RUVBL1 – RuvB-like helicase in Macaca fascicularis

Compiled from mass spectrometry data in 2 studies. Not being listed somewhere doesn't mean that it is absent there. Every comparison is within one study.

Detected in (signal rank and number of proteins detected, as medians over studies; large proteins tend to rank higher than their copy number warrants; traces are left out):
cerebral cortex	rank 1500 of 5300 (1 study)
spinal cord	rank 1700 of 5200 (1 study)

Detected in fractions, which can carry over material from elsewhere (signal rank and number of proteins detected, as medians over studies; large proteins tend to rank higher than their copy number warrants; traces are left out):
cerebral cortex, synaptosomes	rank 850 of 7900 (1 study)